LPC 18:0_0:0

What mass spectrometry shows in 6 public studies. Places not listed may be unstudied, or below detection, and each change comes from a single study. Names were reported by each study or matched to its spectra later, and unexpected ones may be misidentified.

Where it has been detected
blood plasma (Homo sapiens) [2 studies]
head (Drosophila melanogaster) [1 study]
U2OS cells (Homo sapiens) [1 study]
liver (Macaca fascicularis) [1 study]
blood serum (Macaca fascicularis) [1 study]
hepatic portal vein serum (Macaca fascicularis) [1 study]
blood plasma (Mus musculus) [1 study]